Drosophila melanogaster rl Mitogen-activated protein kinase ERK-A

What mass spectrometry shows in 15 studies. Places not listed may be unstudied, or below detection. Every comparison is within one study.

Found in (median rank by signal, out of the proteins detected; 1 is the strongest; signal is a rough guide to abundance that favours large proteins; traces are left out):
- head: rank 670 of 4600 (4 studies, 420 to 1100)
- prepupa: rank 870 of 6900 (1 study)
- S2R+ cells: rank 740 of 4200 (1 study)
- whole body: rank 1000 of 4900 (2 studies, 650 to 1400)
- preblastoderm embryo extract: rank 720 of 2500 (1 study)
- larva: rank 1300 of 5100 (2 studies, 790 to 1900)
- embryo: rank 880 of 1600 (1 study)
- male accessory gland: rank 960 of 1600 (1 study)
- midgut: rank 1600 of 2400 (1 study)
- testis: rank 2800 of 5700 (1 study)

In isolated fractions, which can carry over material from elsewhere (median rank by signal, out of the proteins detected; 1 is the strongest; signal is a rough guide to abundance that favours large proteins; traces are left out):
- brain, mitochondria: rank 530 of 2000 (1 study)
- L2-4 cells, cytoplasm: rank 710 of 3300 (1 study)
- L2-4 cells, chromatin: rank 940 of 3400 (1 study)
- L2-4 cells, membranes: rank 1100 of 3900 (1 study)

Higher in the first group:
- midguts of w1118 Drosophila melanogaster animals; 0 h RPF vs -4 h RPF: 1.6x (n=4)